perm-1 – PERMeable eggshell, Caenorhabditis elegans

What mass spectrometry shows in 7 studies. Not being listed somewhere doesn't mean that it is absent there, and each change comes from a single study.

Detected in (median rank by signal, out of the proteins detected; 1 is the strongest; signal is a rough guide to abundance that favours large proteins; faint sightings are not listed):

- gonad  no. 1600 of 2500 (1 study)
- whole animal  no. 2700 of 5500 (2 studies, 2100 to 3300)
- whole body  no. 2600 of 5100 (3 studies, 2500 to 3000)

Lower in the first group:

- whole Caenorhabditis elegans worms | ufd-3 mutant vs wild type | 1.6× (n=3)
- whole adult Caenorhabditis elegans worms fed E. coli HT115 | tif-1A RNAi vs control RNAi at adult day 12 | 1.6× (n=5)

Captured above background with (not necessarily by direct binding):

- streptavidin pull-downs from whole-worm lysates of Caenorhabditis elegans | SUTU-7::TurboID pull-down vs rab-3 promoter TurboID control pull-down | quantified only in SUTU-7 TurboID (n=3)

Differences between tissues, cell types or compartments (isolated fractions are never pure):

- Caenorhabditis elegans | gonad vs intestine, tissue pooled from five worms | quantified only in gonad, 5 worms (n=4)